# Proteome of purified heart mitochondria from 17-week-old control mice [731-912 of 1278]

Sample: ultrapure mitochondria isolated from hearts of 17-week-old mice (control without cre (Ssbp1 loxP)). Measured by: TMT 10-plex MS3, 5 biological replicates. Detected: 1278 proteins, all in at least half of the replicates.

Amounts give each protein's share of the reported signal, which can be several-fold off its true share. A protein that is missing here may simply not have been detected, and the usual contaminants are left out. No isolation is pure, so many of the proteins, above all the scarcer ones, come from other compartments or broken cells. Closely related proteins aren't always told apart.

Ghitm, Growth hormone-inducible transmembrane protein	31 ppm
Ank2, Ankyrin-2	30 ppm
Myom2, Myomesin 2	30 ppm
Hdhd2, Haloacid dehalogenase-like hydrolase domain-containing protein 2	30 ppm
Rps13, Small ribosomal subunit protein uS15	30 ppm
Ado, 2-aminoethanethiol dioxygenase	30 ppm
Rps16, Small ribosomal subunit protein uS9	30 ppm
Gpt2, Alanine aminotransferase 2	29 ppm
Mrps25, Small ribosomal subunit protein mS25	29 ppm
Rps18, Small ribosomal subunit protein uS13	29 ppm
Dars2, Aspartate--tRNA ligase, mitochondrial	29 ppm
Rplp0, Large ribosomal subunit protein uL10	29 ppm
TCAIM, T-cell activation inhibitor, mitochondrial	29 ppm
Rps25, Small ribosomal subunit protein eS25	29 ppm
Crip2, Cysteine-rich protein 2	29 ppm
Mcu, Calcium uniporter protein, mitochondrial	29 ppm
Ttr, Transthyretin	29 ppm
Dnm1l, Dynamin-1-like protein	29 ppm
Pycr1, Pyrroline-5-carboxylate reductase 1, mitochondrial	29 ppm
Phyh, Phytanoyl-CoA dioxygenase, peroxisomal	29 ppm
A0A087WQH8	29 ppm
Rpl36, Large ribosomal subunit protein eL36	28 ppm
Gnai2/Gnat1/Gnai3/…, Guanine nucleotide-binding protein G(i) subunit alpha-2	28 ppm
Cox14, Cytochrome c oxidase assembly protein COX14	28 ppm
Diablo, Diablo IAP-binding mitochondrial protein	28 ppm
Flna, Filamin-A	28 ppm
Uqcc2, Ubiquinol-cytochrome c reductase complex assembly factor 2	28 ppm
Slc25a22/Slc25a18, Mitochondrial glutamate carrier 1	28 ppm
Prorp, Mitochondrial ribonuclease P catalytic subunit	27 ppm
Col6a3, Collagen, type VI, alpha 3	27 ppm
Septin7, Septin-7	27 ppm
Mipep, Mitochondrial intermediate peptidase	27 ppm
Sfxn3, Sideroflexin-3	27 ppm
Rpl12, Large ribosomal subunit protein uL11	26 ppm
Fkbp1a, Peptidyl-prolyl cis-trans isomerase FKBP1A	26 ppm
Pck2, Phosphoenolpyruvate carboxykinase [GTP], mitochondrial	26 ppm
Gtpbp3, 5-taurinomethyluridine-[tRNA] synthase subunit GTPB3, mitochondrial	26 ppm
Nebl, Nebulette	26 ppm
Pdcd6ip, Programmed cell death 6-interacting protein	26 ppm
Ptpmt1, Phosphatidylglycerophosphatase and protein-tyrosine phosphatase 1	26 ppm
Dnajc30, DnaJ homolog subfamily C member 30, mitochondrial	25 ppm
Hrc, Histidine rich calcium binding protein	25 ppm
Mtnd4, NADH-ubiquinone oxidoreductase chain 4	25 ppm
H1-5, Histone H1.5	25 ppm
Sdhaf4, Succinate dehydrogenase assembly factor 4, mitochondrial	25 ppm
Trmu, Mitochondrial tRNA-specific 2-thiouridylase 1	25 ppm
Rab1a, Ras-related protein Rab-1A	25 ppm
Fis1, Mitochondrial fission 1 protein	24 ppm
Pgls, 6-phosphogluconolactonase	24 ppm
Prodh, Proline dehydrogenase 1, mitochondrial	24 ppm
D2hgdh, D-2-hydroxyglutarate dehydrogenase, mitochondrial	24 ppm
Gfer, FAD-linked sulfhydryl oxidase ALR	24 ppm
Bag3, BAG family molecular chaperone regulator 3	24 ppm
Dctn1, Dynactin subunit 1	24 ppm
Ndufa4l2, NADH dehydrogenase [ubiquinone] 1 alpha subcomplex subunit 4-like 2	24 ppm
Triap1, TP53-regulated inhibitor of apoptosis 1	24 ppm
Rpn1, Dolichyl-diphosphooligosaccharide--protein glycosyltransferase subunit 1	24 ppm
Rab5a, Ras-related protein Rab-5A	24 ppm
Rida, 2-iminobutanoate/2-iminopropanoate deaminase	24 ppm
Hnrnpk, Heterogeneous nuclear ribonucleoprotein K	24 ppm
Mrpl16, Large ribosomal subunit protein uL16m	24 ppm
Immp2l, Mitochondrial inner membrane protease subunit 2	24 ppm
Myzap, Myocardial zonula adherens protein	24 ppm
Coa6, Cytochrome c oxidase assembly factor 6 homolog	23 ppm
Lamb1, Laminin subunit beta-1	23 ppm
Nudt6, Nucleoside diphosphate-linked moiety X motif 6	23 ppm
Ptrh1, Probable peptidyl-tRNA hydrolase	23 ppm
Canx, Calnexin	23 ppm
Mrpl20, Large ribosomal subunit protein bL20m	23 ppm
Rps23, Small ribosomal subunit protein uS12	23 ppm
Snx3, Sorting nexin-3	23 ppm
Lyrm1, LYR motif-containing protein 1	23 ppm
Mpc1, Mitochondrial pyruvate carrier 1	23 ppm
Q9CWB7, Glutaredoxin-like protein C5orf63 homolog	23 ppm
Rab18, Ras-related protein Rab-18	22 ppm
Mrpl32, Large ribosomal subunit protein bL32m	22 ppm
Fkbp3, Peptidyl-prolyl cis-trans isomerase FKBP3	22 ppm
Ptcd3, Small ribosomal subunit protein mS39	22 ppm
Picalm, Phosphatidylinositol-binding clathrin assembly protein	22 ppm
Tpm3-rs7, Tropomyosin 3, related sequence 7	22 ppm
Pycr2, Pyrroline-5-carboxylate reductase 2	21 ppm
Ttc19, Tetratricopeptide repeat protein 19, mitochondrial	21 ppm
Pnpo, Pyridoxine-5'-phosphate oxidase	21 ppm
Dhrs1, Dehydrogenase/reductase SDR family member 1	21 ppm
Maoa, Amine oxidase [flavin-containing] A	21 ppm
Tstd3, Thiosulfate sulfurtransferase/rhodanese-like domain-containing protein 3	21 ppm
Akap1, A-kinase anchor protein 1, mitochondrial	21 ppm
Rpl5, Large ribosomal subunit protein uL18	21 ppm
Fhit, Bis(5'-adenosyl)-triphosphatase	21 ppm
Cox19, Cytochrome c oxidase assembly protein COX19	20 ppm
Plin3, Perilipin-3	20 ppm
Xirp1, Xin actin-binding repeat-containing protein 1	20 ppm
Rpl3, Large ribosomal subunit protein uL3	20 ppm
Nudt2, Bis(5'-nucleosyl)-tetraphosphatase [asymmetrical]	20 ppm
Pdk4, [Pyruvate dehydrogenase (acetyl-transferring)] kinase isozyme 4, mitochondrial	19 ppm
Vapb, Vesicle-associated membrane protein-associated protein B	19 ppm
Mrm3, rRNA methyltransferase 3, mitochondrial	19 ppm
Pf4, Platelet factor 4	19 ppm
Psmd9, 26S proteasome non-ATPase regulatory subunit 9	19 ppm
Clu, Clusterin	19 ppm
Abcb10, ATP-binding cassette sub-family B member 10, mitochondrial	19 ppm
Dhx30, ATP-dependent RNA helicase DHX30	19 ppm
Tmem126a, Transmembrane protein 126A	19 ppm
Ptrh2, Peptidyl-tRNA hydrolase 2, mitochondrial	19 ppm
Myh3, Myosin-3	19 ppm
Eef1a1, Elongation factor 1-alpha 1	19 ppm
Ndufaf6, NADH dehydrogenase (ubiquinone) complex I, assembly factor 6	19 ppm
Aldh9a1, 4-trimethylaminobutyraldehyde dehydrogenase	19 ppm
Oma1, Metalloendopeptidase OMA1, mitochondrial	19 ppm
Osgepl1, tRNA N6-adenosine threonylcarbamoyltransferase, mitochondrial	19 ppm
Pdf, Peptide deformylase, mitochondrial	19 ppm
Ckmt1, Creatine kinase U-type, mitochondrial	19 ppm
Ndufa1, NADH dehydrogenase [ubiquinone] 1 alpha subcomplex subunit 1	18 ppm
Mrpl23, Large ribosomal subunit protein uL23m	18 ppm
Oxa1l, Mitochondrial inner membrane protein OXA1L	18 ppm
Rpia, Ribose-5-phosphate isomerase	18 ppm
Serpina1c/Serpina1a, Alpha-1-antitrypsin 1-3	18 ppm
Mvp, Major vault protein	18 ppm
Eef2, Elongation factor 2	18 ppm
Rars2, Probable arginine--tRNA ligase, mitochondrial	17 ppm
Hccs, Holocytochrome c-type synthase	17 ppm
Rdh14, Retinol dehydrogenase 14	17 ppm
Noa1, Nitric oxide-associated protein 1	17 ppm
Cfl1/Cfl2, Cofilin-1	17 ppm
Serpina3k, Serine (or cysteine) peptidase inhibitor, clade A, member 3K	17 ppm
Tbrg4, FAST kinase domain-containing protein 4	17 ppm
Ncoa4, Nuclear receptor coactivator 4	17 ppm
Tuba1c/Tuba1a/Tuba1b/…, Tubulin alpha-1C chain	17 ppm
Cryz, Quinone oxidoreductase	17 ppm
Sorbs2, Sorbin and SH3 domain-containing protein 2	16 ppm
Gyg1, Glycogenin-1	16 ppm
Vapa, Vesicle-associated membrane protein-associated protein A	16 ppm
Tomm22, Mitochondrial import receptor subunit TOM22 homolog	16 ppm
Akr1a1, Aldo-keto reductase family 1 member A1	16 ppm
Nucb1, Nucleobindin-1	16 ppm
Rps19, Small ribosomal subunit protein eS19	16 ppm
Mrpl35, Large ribosomal subunit protein bL35m	16 ppm
Chchd5, Coiled-coil-helix-coiled-coil-helix domain-containing protein 5	16 ppm
Stom, Stomatin	16 ppm
Dpysl3, Dihydropyrimidinase-related protein 3	16 ppm
Dync1h1, Cytoplasmic dynein 1 heavy chain 1	16 ppm
Ppox, Protoporphyrinogen oxidase	16 ppm
Rps26, Small ribosomal subunit protein eS26	16 ppm
Rab8a, Ras-related protein Rab-8A	16 ppm
Rps6, Small ribosomal subunit protein eS6	16 ppm
Pdia4, Protein disulfide-isomerase A4	15 ppm
Mrps24, Small ribosomal subunit protein uS3m	15 ppm
Hdhd3, Haloacid dehalogenase-like hydrolase domain-containing protein 3	15 ppm
Lmnb1, Lamin-B1	15 ppm
Mfn2, Mitofusin-2	15 ppm
P33monox, Putative monooxygenase p33MONOX	15 ppm
Armc10, Armadillo repeat-containing protein 10	15 ppm
Immp1l, Mitochondrial inner membrane protease subunit 1	15 ppm
Rps7, Small ribosomal subunit protein eS7	15 ppm
Cd36, Platelet glycoprotein 4	15 ppm
Stx17, Syntaxin-17	15 ppm
Tafazzin, Tafazzin	15 ppm
Ndufaf8, NADH dehydrogenase [ubiquinone] 1 alpha subcomplex assembly factor 8	15 ppm
Myh11, Myosin-11	15 ppm
Serpina1d, Alpha-1-antitrypsin 1-4	15 ppm
Trmt10c, tRNA methyltransferase 10 homolog C	15 ppm
Rps8, Small ribosomal subunit protein eS8	15 ppm
Gja1, Gap junction alpha-1 protein	15 ppm
Dbnl, Drebrin-like protein	14 ppm
Actg1/Actb, Actin, cytoplasmic 2	14 ppm
Fxn, Frataxin, mitochondrial	14 ppm
Smpx, Small muscular protein	14 ppm
Nit1, Deaminated glutathione amidase	14 ppm
Rpl27a, Large ribosomal subunit protein uL15	14 ppm
Rap1b/Rap1a, Ras-related protein Rap-1b	14 ppm
Hdhd5, Haloacid dehalogenase-like hydrolase domain-containing 5	14 ppm
Rbfa, Putative ribosome-binding factor A, mitochondrial	14 ppm
Tdrkh, Tudor and KH domain-containing protein	14 ppm
Rplp1, Large ribosomal subunit protein P1	14 ppm
Snd1, Staphylococcal nuclease domain-containing protein 1	14 ppm
Aurkaip1, Small ribosomal subunit protein mS38	14 ppm
Ddx28, Probable ATP-dependent RNA helicase DDX28	14 ppm
Pex14, Peroxisomal membrane protein PEX14	13 ppm
Tubb4b/Tubb4a, Tubulin beta-4B chain	13 ppm
Gtpbp6, Putative GTP-binding protein 6	13 ppm
H1-0, Histone H1.0	13 ppm
Cpq, Carboxypeptidase Q	13 ppm